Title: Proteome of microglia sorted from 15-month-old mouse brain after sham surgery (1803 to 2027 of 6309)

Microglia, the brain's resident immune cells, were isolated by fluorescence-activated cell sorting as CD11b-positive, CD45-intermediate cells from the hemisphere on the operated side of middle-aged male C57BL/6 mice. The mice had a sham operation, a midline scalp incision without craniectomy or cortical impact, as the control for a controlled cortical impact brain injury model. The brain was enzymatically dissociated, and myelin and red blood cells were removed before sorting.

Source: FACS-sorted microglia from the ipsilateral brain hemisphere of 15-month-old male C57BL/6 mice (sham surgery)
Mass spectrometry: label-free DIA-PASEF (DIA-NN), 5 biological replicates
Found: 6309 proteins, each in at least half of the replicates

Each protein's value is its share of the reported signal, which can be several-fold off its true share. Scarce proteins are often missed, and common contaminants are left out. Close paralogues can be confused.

Hsd17b10 (3-hydroxyacyl-CoA dehydrogenase type-2) [O08756] | 93 ppm
Acss1 (Acetyl-coenzyme A synthetase 2-like, mitochondrial) [Q99NB1] | 92 ppm
Pabpc4 (Polyadenylate-binding protein) [Q6PHQ9] | 92 ppm
Dglucy (D-glutamate cyclase, mitochondrial) [Q8BH86] | 92 ppm
Add1 (Alpha-adducin) [Q9QYC0] | 92 ppm
Gsr (Glutathione reductase, mitochondrial) [P47791] | 92 ppm
Nampt (Nicotinamide phosphoribosyltransferase) [Q99KQ4] | 92 ppm
Fen1 (Flap endonuclease 1) [P39749] | 92 ppm
Dnpep (Aspartyl aminopeptidase) [Q9Z2W0] | 92 ppm
Parn (Poly(A)-specific ribonuclease PARN) [Q8VDG3] | 92 ppm
Tmx1 (Thioredoxin-related transmembrane protein 1) [Q8VBT0] | 92 ppm
Mogs (Mannosyl-oligosaccharide glucosidase) [Q80UM7] | 92 ppm
Tm9sf2 (Transmembrane 9 superfamily member 2) [P58021] | 92 ppm
Glmp (Glycosylated lysosomal membrane protein) [Q9JHJ3] | 92 ppm
Myo1c (Unconventional myosin-Ic) [Q9WTI7] | 92 ppm
Pyhin1 (Pyrin and HIN domain-containing protein 1) [Q8BV49] | 92 ppm
Sdcbp (Syntenin-1) [O08992] | 92 ppm
Tle3 (Transducin-like enhancer protein 3) [Q08122] | 92 ppm
Nit1 (Deaminated glutathione amidase) [Q8VDK1] | 92 ppm
Blnk (B-cell linker protein) [Q9QUN3] | 91 ppm
Vti1b (Vesicle transport through interaction with t-SNAREs homolog 1B) [O88384] | 91 ppm
Eri3 (ERI1 exoribonuclease 3) [Q8C460] | 91 ppm
Ppig (Peptidyl-prolyl cis-trans isomerase G) [A2AR02] | 91 ppm
Mlycd (Malonyl-CoA decarboxylase, mitochondrial) [Q99J39] | 91 ppm
Copa (Coatomer subunit alpha) [Q8CIE6] | 91 ppm
Btk (Tyrosine-protein kinase BTK) [P35991] | 91 ppm
Gripap1 (GRIP1-associated protein 1) [Q8VD04] | 91 ppm
Lonp1 (Lon protease homolog, mitochondrial) [Q8CGK3] | 91 ppm
Crocc (Rootletin) [Q8CJ40] | 91 ppm
Acp6 (Lysophosphatidic acid phosphatase type 6) [Q8BP40] | 91 ppm
Hmg20a (High mobility group protein 20A) [Q9DC33] | 91 ppm
Nudt16l1 (Tudor-interacting repair regulator protein) [Q8VHN8] | 91 ppm
Nit2 (Omega-amidase NIT2) [Q9JHW2] | 91 ppm
Gmppb (Mannose-1-phosphate guanylyltransferase catalytic subunit beta) [Q8BTZ7] | 91 ppm
Pcna (Proliferating cell nuclear antigen) [P17918] | 91 ppm
Srek1 (Splicing regulatory glutamine/lysine-rich protein 1) [Q8BZX4] | 90 ppm
Ipo5 (Importin-5) [Q8BKC5] | 90 ppm
Nfia (Nuclear factor 1 A-type) [Q02780] | 90 ppm
Rab3c (Ras-related protein Rab-3C) [P62823] | 90 ppm
Papss1 (Bifunctional 3'-phosphoadenosine 5'-phosphosulfate synthase 1) [Q60967] | 90 ppm
Ankrd44 (Serine/threonine-protein phosphatase 6 regulatory ankyrin repeat subunit B) [B2RXR6] | 90 ppm
Apmap (Adipocyte plasma membrane-associated protein) [Q9D7N9] | 90 ppm
Cbx5 (Chromobox protein homolog 5) [Q61686] | 90 ppm
Eif5 (Eukaryotic translation initiation factor 5) [P59325] | 90 ppm
Pgrmc2 (Membrane-associated progesterone receptor component 2) [Q80UU9] | 90 ppm
Apobr (Apolipoprotein B receptor) [Q8VBT6] | 90 ppm
Pfn2 (Profilin-2) [Q9JJV2] | 90 ppm
Psmd12 (26S proteasome non-ATPase regulatory subunit 12) [Q9D8W5] | 90 ppm
Uba7 (Ubiquitin-like modifier-activating enzyme 7) [Q9DBK7] | 90 ppm
Cplx1 (Complexin-1) [P63040] | 90 ppm
Ckap5 (Cytoskeleton-associated protein 5) [A2AGT5] | 90 ppm
Ubl5 (Ubiquitin-like protein 5) [Q9EPV8] | 90 ppm
Hmgcl (Hydroxymethylglutaryl-CoA lyase, mitochondrial) [P38060] | 90 ppm
Micos13 (MICOS complex subunit MIC13) [Q8R404] | 90 ppm
Nme3 (Nucleoside diphosphate kinase 3) [Q9WV85] | 89 ppm
Washc3 (WASH complex subunit 3) [Q9CR27] | 89 ppm
Eml4 (Echinoderm microtubule-associated protein-like 4) [Q3UMY5] | 89 ppm
Paip1 (Polyadenylate-binding protein-interacting protein 1) [Q8VE62] | 89 ppm
Myo1b (Unconventional myosin-Ib) [P46735] | 89 ppm
Nelfa (Negative elongation factor A) [Q8BG30] | 89 ppm
Rnf213 (E3 ubiquitin-protein ligase RNF213) [E9Q555] | 89 ppm
Acy1 (Aminoacylase-1) [Q99JW2] | 89 ppm
Arrb1 (Beta-arrestin-1) [Q8BWG8] | 89 ppm
Ppp4c (Serine/threonine-protein phosphatase 4 catalytic subunit) [P97470] | 89 ppm
Macf1 (Microtubule-actin cross-linking factor 1, isoforms 1/2/3/4) [Q9QXZ0] | 89 ppm
Aqr (RNA helicase aquarius) [Q8CFQ3] | 89 ppm
Slc25a11 (Mitochondrial 2-oxoglutarate/malate carrier protein) [Q9CR62] | 89 ppm
Safb (Scaffold attachment factor B1) [D3YXK2] | 88 ppm
Ipo7 (Importin-7) [Q9EPL8] | 88 ppm
Ncoa5 (Nuclear receptor coactivator 5) [Q91W39] | 88 ppm
Poldip3 (Polymerase delta-interacting protein 3) [Q8BG81] | 88 ppm
Eny2 (Transcription and mRNA export factor ENY2) [Q9JIX0] | 88 ppm
Bles03 (UPF0696 protein C11orf68 homolog) [Q8VD62] | 88 ppm
Ep300 (Histone acetyltransferase p300) [B2RWS6] | 88 ppm
Arrb2 (Beta-arrestin-2) [Q91YI4] | 88 ppm
Foxk1 (Forkhead box protein K1) [P42128] | 88 ppm
Ncald (Neurocalcin-delta) [Q91X97] | 88 ppm
Atad1 (Outer mitochondrial transmembrane helix translocase) [Q9D5T0] | 87 ppm
Slc25a18 (Mitochondrial glutamate carrier 2) [Q9DB41] | 87 ppm
Irf5 (Interferon regulatory factor 5) [P56477] | 87 ppm
Rmdn1 (Regulator of microtubule dynamics protein 1) [Q9DCV4] | 87 ppm
Snx9 (Sorting nexin-9) [Q91VH2] | 87 ppm
St3gal6 (Type 2 lactosamine alpha-2,3-sialyltransferase) [Q8VIB3] | 87 ppm
Mavs (Mitochondrial antiviral-signaling protein) [Q8VCF0] | 87 ppm
Syap1 (Synapse-associated protein 1) [Q9D5V6] | 87 ppm
Stk10 (Serine/threonine-protein kinase 10) [O55098] | 87 ppm
Eif3d (Eukaryotic translation initiation factor 3 subunit D) [O70194] | 87 ppm
Sec24c (SEC24 homolog C, COPII coat complex component) [A0A286YDI8] | 87 ppm
Uck1 (Uridine-cytidine kinase 1) [P52623] | 87 ppm
Nup107 (Nuclear pore complex protein Nup107) [Q8BH74] | 87 ppm
Gls (Glutaminase kidney isoform, mitochondrial) [D3Z7P3] | 87 ppm
Vps33a (Vacuolar protein sorting-associated protein 33A) [Q9D2N9] | 87 ppm
Adss2 (Adenylosuccinate synthetase isozyme 2) [P46664] | 87 ppm
Tapbp (Tapasin) [Q9R233] | 87 ppm
Sord (Sorbitol dehydrogenase) [Q64442] | 87 ppm
Aimp1 (Aminoacyl tRNA synthase complex-interacting multifunctional protein 1) [P31230] | 87 ppm
Arfgap2 (ADP-ribosylation factor GTPase-activating protein 2) [Q99K28] | 86 ppm
Mtcl2 (Microtubule cross-linking factor 2) [E1U8D0] | 86 ppm
Clpp (ATP-dependent Clp protease proteolytic subunit, mitochondrial) [O88696] | 86 ppm
Aak1 (AP2-associated protein kinase 1) [Q3UHJ0] | 86 ppm
Rhob (Rho-related GTP-binding protein RhoB) [P62746] | 86 ppm
Phf10 (PHD finger protein 10) [Q9D8M7] | 86 ppm
Ccdc6 (Coiled-coil domain-containing protein 6) [D3YZP9] | 86 ppm
Ncbp3 (Nuclear cap-binding protein subunit 3) [Q8BZR9] | 86 ppm
Ppp6c (Serine/threonine-protein phosphatase 6 catalytic subunit) [Q9CQR6] | 86 ppm
Meltf (Melanotransferrin) [Q9R0R1] | 86 ppm
Pycr3 (Pyrroline-5-carboxylate reductase 3) [Q9DCC4] | 86 ppm
Dpm1 (Dolichol-phosphate mannosyltransferase subunit 1) [O70152] | 86 ppm
Eif4g1 (Eukaryotic translation initiation factor 4 gamma 1) [Q6NZJ6] | 86 ppm
Gmps (GMP synthase [glutamine-hydrolyzing]) [Q3THK7] | 86 ppm
Vbp1 (Prefoldin subunit 3) [P61759] | 86 ppm
Tifa (TRAF-interacting protein with FHA domain-containing protein A) [Q793I8] | 86 ppm
Rcor1 (REST corepressor 1) [Q8CFE3] | 86 ppm
Leo1 (RNA polymerase-associated protein LEO1) [Q5XJE5] | 86 ppm
Ctso (Cathepsin O) [Q8BM88] | 86 ppm
Thumpd1 (THUMP domain-containing protein 1) [Q99J36] | 86 ppm
Stard3nl (STARD3 N-terminal-like protein) [Q9DCI3] | 85 ppm
Galk1 (Galactokinase) [Q9R0N0] | 85 ppm
Thyn1 (Thymocyte nuclear protein 1) [Q91YJ3] | 85 ppm
Tpm2 (Tropomyosin beta chain) [P58774] | 85 ppm
Mzt1 (Mitotic-spindle organizing protein 1) [Q8BUR9] | 85 ppm
P2rx7 (P2X purinoceptor 7) [Q9Z1M0] | 85 ppm
Cbfb (Core-binding factor subunit beta) [Q08024] | 85 ppm
Agpat1 (1-acyl-sn-glycerol-3-phosphate acyltransferase alpha) [O35083] | 85 ppm
Arhgap22 (Rho GTPase-activating protein 22) [Q8BL80] | 85 ppm
S100a8 (Protein S100-A8) [P27005] | 85 ppm
Sh3glb2 (Endophilin-B2) [Q8R3V5] | 85 ppm
Zc3h13 (Zinc finger CCCH domain-containing protein 13) [E9Q784] | 85 ppm
Eif3e (Eukaryotic translation initiation factor 3 subunit E) [P60229] | 85 ppm
Eps15l1 (Epidermal growth factor receptor substrate 15-like 1) [Q60902] | 85 ppm
U2surp (U2 snRNP-associated SURP motif-containing protein) [Q6NV83] | 85 ppm
Eif4a2 (Eukaryotic initiation factor 4A-II) [P10630] | 84 ppm
Polr2g (DNA-directed RNA polymerase II subunit RPB7) [P62488] | 84 ppm
Vps28 (Vacuolar protein sorting-associated protein 28 homolog) [Q9D1C8] | 84 ppm
C1qtnf5 (Complement C1q tumor necrosis factor-related protein 5) [Q8K479] | 84 ppm
Dync1li2 (Cytoplasmic dynein 1 light intermediate chain 2) [Q6PDL0] | 84 ppm
Dnajc11 (DnaJ homolog subfamily C member 11) [Q5U458] | 84 ppm
Gclc (Glutamate--cysteine ligase catalytic subunit) [P97494] | 84 ppm
Prpf3 (U4/U6 small nuclear ribonucleoprotein Prp3) [Q922U1] | 84 ppm
Clic4 (Chloride intracellular channel protein 4) [Q9QYB1] | 84 ppm
Rps6ka3 (Ribosomal protein S6 kinase alpha-3) [P18654] | 84 ppm
Npepl1 (Probable aminopeptidase NPEPL1) [Q6NSR8] | 84 ppm
Pc (Pyruvate carboxylase, mitochondrial) [Q05920] | 84 ppm
Atxn2l (Ataxin-2-like protein) [Q7TQH0] | 84 ppm
Rras (Ras-related protein R-Ras) [P10833] | 84 ppm
Zc3h4 (Zinc finger CCCH domain-containing protein 4) [Q6ZPZ3] | 84 ppm
Map1s (Microtubule-associated protein 1S) [Q8C052] | 84 ppm
Adprh (ADP-ribosylhydrolase ARH1) [P54923] | 84 ppm
Mtarc2 (Mitochondrial amidoxime reducing component 2) [Q922Q1] | 84 ppm
Mfap1a/Mfap1b (Microfibrillar-associated protein 1A) [C0HKD8] | 84 ppm
Thoc3 (THO complex subunit 3) [Q8VE80] | 84 ppm
Nup50 (Nuclear pore complex protein Nup50) [Q9JIH2] | 84 ppm
Skic8 (Superkiller complex protein 8) [Q9ERF3] | 84 ppm
Pxn (Paxillin) [Q8VI36] | 83 ppm
Bpnt1 (3'(2'),5'-bisphosphate nucleotidase 1) [Q9Z0S1] | 83 ppm
Ndufb1 (NADH dehydrogenase [ubiquinone] 1 beta subcomplex subunit 1) [P0DN34] | 83 ppm
Bloc1s1 (Biogenesis of lysosome-related organelles complex 1 subunit 1) [O55102] | 83 ppm
Borcs8 (BLOC-1-related complex subunit 8) [Q9D6Y4] | 83 ppm
Hscb (Iron-sulfur cluster co-chaperone protein HscB) [Q8K3A0] | 83 ppm
Cdv3 (Protein CDV3) [Q4VAA2] | 83 ppm
Pds5a (Sister chromatid cohesion protein PDS5 homolog A) [Q6A026] | 82 ppm
Fdxr (NADPH:adrenodoxin oxidoreductase, mitochondrial) [Q61578] | 82 ppm
Trim12c (Tripartite motif-containing 12C) [D3Z3L3] | 82 ppm
Cdkn2aip (CDKN2A-interacting protein) [Q8BI72] | 82 ppm
Galc (Galactocerebrosidase) [P54818] | 82 ppm
Vamp4 (Vesicle-associated membrane protein 4) [O70480] | 82 ppm
Rilpl1 (RILP-like protein 1) [Q9JJC6] | 82 ppm
Dbt (Lipoamide acyltransferase component of branched-chain alpha-keto acid dehydrogenase complex, mitochondrial) [P53395] | 82 ppm
Eif4e (Eukaryotic translation initiation factor 4E) [P63073] | 82 ppm
Hdgfl2 (Hepatoma-derived growth factor-related protein 2) [Q3UMU9] | 82 ppm
Frmd4a (FERM domain-containing protein 4A) [Q8BIE6] | 82 ppm
Trappc2 (Trafficking protein particle complex subunit 2) [Q9CQP2] | 82 ppm
Stx8 (Syntaxin-8) [O88983] | 82 ppm
Ppp2r2a (Serine/threonine-protein phosphatase 2A 55 kDa regulatory subunit B alpha isoform) [Q6P1F6] | 82 ppm
Pef1 (Peflin) [Q8BFY6] | 82 ppm
Haao (3-hydroxyanthranilate 3,4-dioxygenase) [Q78JT3] | 82 ppm
Prrc2a (Protein PRRC2A) [Q7TSC1] | 81 ppm
Copg1 (Coatomer subunit gamma-1) [Q9QZE5] | 81 ppm
Dkc1 (H/ACA ribonucleoprotein complex subunit DKC1) [Q9ESX5] | 81 ppm
Rab21 (Ras-related protein Rab-21) [P35282] | 81 ppm
Exosc4 (Exosome complex component RRP41) [Q921I9] | 81 ppm
Cstf3 (Cleavage stimulation factor subunit 3) [Q99LI7] | 81 ppm
Nup205 (Nucleoporin 205) [B9EJ54] | 81 ppm
Bcan (Brevican core protein) [Q61361] | 81 ppm
Fez2 (Fasciculation and elongation protein zeta-2) [Q6TYB5] | 81 ppm
Nup88 (Nuclear pore complex protein Nup88) [Q8CEC0] | 81 ppm
Ppp2ca (Serine/threonine-protein phosphatase 2A catalytic subunit alpha isoform) [P63330] | 81 ppm
Creg1 (Protein CREG1) [O88668] | 81 ppm
Fam133b (Protein FAM133B) [Q9CVI2] | 81 ppm
Ddx19a (ATP-dependent RNA helicase DDX19A) [Q61655] | 81 ppm
Commd2 (COMM domain-containing protein 2) [Q8BXC6] | 81 ppm
Pum1 (Pumilio homolog 1) [Q80U78] | 81 ppm
Ear2 (Eosinophil cationic protein 2) [P97425] | 81 ppm
Commd8 (COMM domain-containing protein 8) [Q9CZG3] | 81 ppm
Padi2 (Protein-arginine deiminase type-2) [Q08642] | 81 ppm
Nup210 (Nuclear pore membrane glycoprotein 210) [Q9QY81] | 81 ppm
Gtpbp1 (GTP-binding protein 1) [O08582] | 81 ppm
Seh1l (Nucleoporin SEH1) [Q8R2U0] | 81 ppm
Cryzl1 (Quinone oxidoreductase-like protein 1) [Q921W4] | 81 ppm
Pik3cd (Phosphatidylinositol 4,5-bisphosphate 3-kinase catalytic subunit delta isoform) [O35904] | 81 ppm
Hibch (3-hydroxyisobutyryl-CoA hydrolase, mitochondrial) [Q8QZS1] | 81 ppm
Irf3 (Interferon regulatory factor 3) [P70671] | 81 ppm
Snrnp27 (U4/U6.U5 small nuclear ribonucleoprotein 27 kDa protein) [Q8K194] | 80 ppm
Nt5c (5'(3')-deoxyribonucleotidase, cytosolic type) [Q9JM14] | 80 ppm
Ap1s2 (AP-1 complex subunit sigma-2) [Q9DB50] | 80 ppm
Cept1 (Choline/ethanolaminephosphotransferase 1) [Q8BGS7] | 80 ppm
Tmem11 (Transmembrane protein 11, mitochondrial) [Q8BK08] | 80 ppm
Rbm15 (RNA-binding protein 15) [Q0VBL3] | 80 ppm
Ina (Alpha-internexin) [P46660] | 80 ppm
Akr7a2 (Aflatoxin B1 aldehyde reductase member 2) [Q8CG76] | 80 ppm
Faf2 (FAS-associated factor 2) [Q3TDN2] | 80 ppm
Itpa (Inosine triphosphate pyrophosphatase) [Q9D892] | 80 ppm
Nfs1 (Cysteine desulfurase) [Q9Z1J3] | 80 ppm
Rnmt (mRNA cap guanine-N(7) methyltransferase) [Q9D0L8] | 80 ppm
Diaph2 (Protein diaphanous homolog 2) [O70566] | 80 ppm
Pip4k2b (Phosphatidylinositol 5-phosphate 4-kinase type-2 beta) [Q80XI4] | 80 ppm
Papola (Poly(A) polymerase alpha) [Q61183] | 80 ppm
Emc1 (ER membrane protein complex subunit 1) [Q8C7X2] | 80 ppm
Ap2m1 (AP-2 complex subunit mu) [P84091] | 80 ppm
Cpne1 (Copine-1) [Q8C166] | 80 ppm
Srp68 (Signal recognition particle subunit SRP68) [Q8BMA6] | 80 ppm
Ctnnd1 (Catenin delta-1) [P30999] | 79 ppm
Mbd2 (Methyl-CpG-binding domain protein 2) [Q9Z2E1] | 79 ppm
Calb2 (Calretinin) [Q08331] | 79 ppm
Tlr7 (Toll-like receptor 7) [P58681] | 79 ppm